Homo sapiens ECHDC2 (Enoyl-CoA hydratase domain-containing protein 2, mitochondrial)

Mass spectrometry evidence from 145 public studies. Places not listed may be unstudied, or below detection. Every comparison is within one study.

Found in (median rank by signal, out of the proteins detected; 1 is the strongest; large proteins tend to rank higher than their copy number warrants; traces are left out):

- primary hepatocytes — rank 190 of 4900 (3 studies, 170 to 230)
- jejunal enterocytes — rank 340 of 6200 (1 study)
- hepatocytes — rank 280 of 3500 (7 studies, 200 to 460)
- liver — rank 380 of 4700 (20 studies, middle half 280 to 430)
- jejunal mucosa — rank 500 of 6400 (1 study)
- perirhinal cortex — rank 540 of 4900 (1 study)
- kidney tubules — rank 560 of 5000 (1 study)
- small intestine epithelium — rank 250 of 890 (1 study)
- kidney tubulointerstitium — rank 710 of 6800 (1 study)
- hepatocyte spheroids — rank 510 of 3200 (3 studies, 280 to 730)
- tubulointerstitium — rank 400 of 1300 (1 study)
- skin tumor — rank 950 of 6500 (1 study)
- VL-17A cells — rank 940 of 6100 (1 study)
- kidney cortex — rank 850 of 4600 (2 studies, 580 to 1100)
- kidney — rank 710 of 3000 (9 studies, middle half 660 to 860)
- interventricular septum — rank 1000 of 5400 (1 study)
- intestine — rank 740 of 2600 (1 study)
- left ventricle — rank 1100 of 5000 (5 studies, 700 to 2100)
- myocardium — rank 830 of 2800 (1 study)
- heart left ventricle — rank 1100 of 4300 (4 studies, 790 to 1200)
- right ventricle myocardium — rank 840 of 2600 (1 study)
- heart — rank 1100 of 4200 (3 studies, 730 to 1700)
- left ventricle myocardium — rank 940 of 2700 (2 studies, 820 to 1100)
- adrenal gland — rank 1500 of 6300 (3 studies, 1200 to 1600)
- exocrine pancreas — rank 1600 of 6700 (1 study)
- HepaRG cells — rank 970 of 2400 (1 study)
- liver spheroids — rank 1200 of 3700 (2 studies, 950 to 1500)
- liver metastasis — rank 1700 of 7000 (1 study)
- thyroid gland — rank 1100 of 2800 (2 studies, 920 to 1200)
- esophagus — rank 1500 of 4700 (2 studies, 600 to 2500)
- adrenal medulla — rank 1100 of 2400 (1 study)
- colon goblet cells — rank 1900 of 6800 (1 study)
- thyroid — rank 1100 of 2100 (2 studies)
- left atrium — rank 1800 of 5300 (1 study)
- exocrine pancreas parenchyma — rank 1900 of 5900 (1 study)
- choroid plexus organoids — rank 2000 of 6300 (1 study)
- mammary xenograft tumor (Homo sapiens with Mus musculus) — rank 2400 of 8100 (1 study)
- pancreas — rank 2200 of 6200 (3 studies, 900 to 3500)
- soleus muscle — rank 2000 of 4700 (2 studies, 1200 to 2700)
- induced hepatocytes — rank 2200 of 5900 (1 study)
- intestinal organoid monolayers (Homo sapiens with microbial community) — rank 2300 of 6300 (1 study)
- 22Rv1 cells — rank 2100 of 5100 (2 studies, 1200 to 2900)
- right atrium — rank 2200 of 5200 (2 studies, 1600 to 2800)
- thoracic aorta — rank 2500 of 6800 (1 study)
- hepatic progenitor cells — rank 1800 of 3400 (1 study)
- skeletal muscle fibers — rank 1500 of 2200 (1 study)
- occipital artery — rank 2100 of 4200 (1 study)
- right atrial appendage — rank 2100 of 3900 (1 study)
- pancreatic islets — rank 2500 of 5800 (2 studies)
- hepatocyte-like cells — rank 1900 of 3300 (1 study)
- pheochromocytoma cells — rank 2000 of 3600 (1 study)
- skeletal muscle — rank 2400 of 4700 (3 studies, 1500 to 3000)
- subcutaneous adipose tissue — rank 2600 of 4800 (2 studies, 1800 to 3300)
- olfactory mucosa — rank 2200 of 3300 (1 study)
- metastatic pancreatic ductal adenocarcinoma tumor — rank 3300 of 7000 (1 study)
- craniopharyngioma — rank 2900 of 5300 (1 study)
- colorectal tumor — rank 4000 of 10000 (1 study)
- pancreatic stroma — rank 2900 of 5300 (1 study)
- temporal artery — rank 2700 of 4200 (1 study)
- prostate cancer cells — rank 4100 of 9600 (1 study)
- rectal cancer — rank 2700 of 4000 (1 study)
- transplanted colon organoids — rank 3600 of 6700 (1 study)
- pancreatic tumor — rank 4000 of 8200 (2 studies, 3800 to 4200)
- breast — rank 4000 of 7300 (1 study)
- prostate cancer organoids — rank 4000 of 7100 (1 study)
- colon organoids — rank 4100 of 7400 (1 study)
- naive T cells — rank 3500 of 5400 (1 study)
- iPSC-derived macrophages — rank 4600 of 9100 (1 study)
- memory T cells — rank 3700 of 5500 (1 study)
- pancreatic neuroendocrine neoplasm — rank 4200 of 7000 (1 study)
- breast tumor — rank 4000 of 5800 (2 studies, 3400 to 4600)
- CD4+ T cells — rank 4700 of 7700 (1 study)
- ovarian tumor — rank 5400 of 8900 (1 study)
- iPSC-derived cardiomyocytes — rank 6800 of 11000 (1 study)

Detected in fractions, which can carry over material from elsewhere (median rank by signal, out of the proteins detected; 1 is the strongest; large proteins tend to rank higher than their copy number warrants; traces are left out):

- liver, mitochondria — rank 69 of 480 (1 study)
- liver, low-speed pellet — rank 290 of 3600 (1 study)
- liver, S9 fraction — rank 250 of 850 (1 study)
- liver, RIPA-soluble fraction — rank 480 of 2200 (1 study)
- liver, microsomes — rank 640 of 3800 (1 study)

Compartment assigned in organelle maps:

- mitochondrion — liver, THP-1 cells
- mitochondrial matrix — HCC827 cells, NCI-H322 cells

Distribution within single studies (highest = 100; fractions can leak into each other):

- hepatocytes 100, Kupffer cells 4, hepatic stellate cells 1
- fractions of MDA-MB-231 cells: large extracellular vesicles 100, motile vesicles 28

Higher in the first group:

- differentiated cells vs stem cells, in differentiated epithelial cells of human colon organoids grown in vitro vs stem cells of human colon organoids grown in vitro: 1.9× (n=3)
- rosiglitazone vs solvent control, in adipocytes differentiated in culture from stromal vascular fraction cells of human subcutaneous adipose tissue: 21× (n=7)
- 10 mM FAC vs untreated, in human Huh7 hepatoma cells: 1.7× (n=4)
- induced hepatocytes vs iPSCs, both control, in induced hepatocytes differentiated from human iPSCs in culture vs human induced pluripotent stem cells: quantified only in iHep control (n=5)
- day 60 vs day 5 of maturation, wild type, in human iPSC-derived cardiomyocytes: 21× (n=3)
- day 60 vs day 5 of maturation, cTnC D65A mutant, in human iPSC-derived cardiomyocytes: 11× (n=3)
- day 17 of differentiation vs day 0, in human induced pluripotent stem cells differentiated into keratinocytes in culture: 7.5× (n=5)
- day 11 of differentiation vs day 0 iPSCs, in human Ff-I01 iPSCs differentiated into hepatocyte-like cells in 2D culture: 2.4× (n=3)
- day 13 of differentiation vs day 0 iPSCs, in human Ff-I01 iPSCs differentiated into hepatocyte-like cells in 2D culture: 7× (n=3)
- day 17 of differentiation vs day 0 iPSCs, in human Ff-I01 iPSCs differentiated into hepatocyte-like cells in 2D culture: 22× (n=2)
- day 21 of differentiation vs day 0 iPSCs, in human Ff-I01 iPSCs differentiated into hepatocyte-like cells in 2D culture: 22× (n=3)
- basal-out suspension culture vs Matrigel culture, both in differentiation medium for 6 days, in human jejunal enteroids derived from adult stem cells: quantified only in Basal-out enteroids (n=4)
- apical-out suspension culture vs Matrigel culture, both in differentiation medium for 6 days, in human jejunal enteroids derived from adult stem cells: quantified only in Apical-out enteroids (n=4)
- STARD7 shRNA knockdown vs control shRNA, in human MCF7 breast cancer cells: quantified only in STARD7 knockdown (n=3)
- rosiglitazone vs DMSO (8 days), in in vitro differentiated human SGBS adipocytes: 1.6× (n=3)
- early-onset Alzheimer's disease vs age-matched cognitively unimpaired younger controls, in post-mortem middle temporal lobe grey matter from human donors: 2.5× (n=11)
- MVA infection (12 h) vs mock-infected (12 h), in PMA-differentiated human THP-1 macrophages: 1.5× (n=2)

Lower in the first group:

- PeS-9 (4 µM, 48 h) vs DMSO vehicle, in human 22Rv1 prostate cancer cells: 2.1× (n=3)
- adrenocortical tumour vs normal adrenal tissue, in adrenal gland tissue from children: 3.2× (n=32)
- alpha variant SARS-CoV-2 (7 days) vs not infected, in human Calu-3 lung adenocarcinoma cells: 1.5× (n=3)
- neoplastic parenchyma vs histologically healthy acinar parenchyma, in microdissected parenchymal regions of pancreas from pancreatic ductal adenocarcinoma patients: 1.9× (n=9)
- invasive carcinoma vs FOXJ1-negative epithelium, in laser-microdissected epithelial cells from human fallopian tube lesions and high-grade serous carcinoma: 3× (n=6)
- HNF4A DNA-binding domain deletion vs wild type, at day 9, in hepatic progenitor cells (day 9 of differentiation) derived from human embryonic stem cells: quantified only in Day 9 WT (n=4)
- HNF4A DNA-binding domain deletion vs wild type, at day 16, in immature hepatocytes (day 16 of differentiation) derived from human embryonic stem cells: quantified only in Day 16 WT (n=4)
- lesional vs non-lesional skin of psoriasis patients, in laser-microdissected inner epidermis (excluding stratum corneum) of human skin biopsies: 1.7× (n=8)
- lesional psoriasis skin vs healthy control skin, in laser-microdissected inner epidermis (excluding stratum corneum) of human skin biopsies: 2.2× (n=8)
- Crohn's disease vs healthy control, in intestinal biopsies (ileum or colon) from newly diagnosed, treatment-naive patients and healthy controls: 3× (n=67)
- hepatocellular carcinoma tumor vs adjacent non-tumor tissue, in liver tissue from patients with hepatocellular carcinoma: 6.6× (n=124)
- hepatocellular carcinoma tumor vs matched adjacent non-tumor tissue, in liver tissue of hepatocellular carcinoma patients: 12× (n=8)
- lymphocyte-rich hepatocellular carcinoma vs adjacent normal tissue, in formalin-fixed paraffin-embedded liver tissue from patients with hepatocellular carcinoma: 1.9× (n=13)
- hepatocellular carcinoma tumor vs adjacent non-tumorous liver, in immune cell-depleted cell pellets (tumor, hepatocyte and stromal cells) from liver tissue of patients with hepatocellular carcinoma: 2.9× (n=29)
- severe alcohol-related hepatitis vs healthy liver, in RIPA-soluble protein fraction of human liver tissue: 4× (n=11)
- alcohol-related cirrhosis vs healthy liver, in RIPA-soluble protein fraction of human liver tissue: 2.2× (n=11)
- severe alcohol-related hepatitis vs alcohol-related cirrhosis, in RIPA-soluble protein fraction of human liver tissue: 1.7× (n=12)
- severe alcohol-related hepatitis vs healthy liver, in RIPA-insoluble protein fraction of human liver tissue: 2.6× (n=11)
- squamous cell carcinoma vs adenocarcinoma, in early-stage non-small cell lung cancer tumours: 1.5× (n=32)
- large cell carcinoma vs adenocarcinoma, in early-stage non-small cell lung cancer tumours: 1.5× (n=22)
- large cell neuroendocrine carcinoma vs adenocarcinoma, in early-stage non-small cell lung cancer tumours: 1.4× (n=10)
- signet ring carcinoma cells vs non-cancerous epithelial cells, in laser-microdissected cells from formalin-fixed prostate tissue of a patient with signet ring cell carcinoma: 2.2× (n=3)
- 48 h after enzymatic dissociation vs undissociated monolayer, in human induced pluripotent stem cell-derived retinal pigment epithelium monolayers: 1.5× (n=3)
- HFrEF with right ventricular dysfunction vs non-failing donor hearts, in right ventricular myocardium of human hearts: 2× (n=10)

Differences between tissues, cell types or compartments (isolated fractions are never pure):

- membrane/organelle fraction vs cytosol, resting cells, in Homo sapiens CD4+ T cells: 3.4× higher (n=3)
- isolated cerebral vessels vs bulk cortical tissue, in cortical brain tissue of healthy adult humans: 3× higher (n=4)
- hepatic stellate cells vs hepatocytes, in Homo sapiens: 1100× lower (n=3)
- left atrium vs left ventricle, in human heart tissue biopsies from patients undergoing mitral valve surgery: 2.4× lower (n=3)
- liver sinusoidal endothelial cells vs hepatocytes, in Homo sapiens: quantified only in Hepatocytes (n=3)
- MoVes vs small EVs, in extracellular vesicles from human MDA-MB-231 breast cancer cells: quantified only in MoVes (n=3)
- islets vs exocrine tissue, non-pregnant, in Homo sapiens: 1.7× lower (n=6)
- whole adipose tissue vs stromal vascular fraction, in Homo sapiens: 1.5× higher (n=7)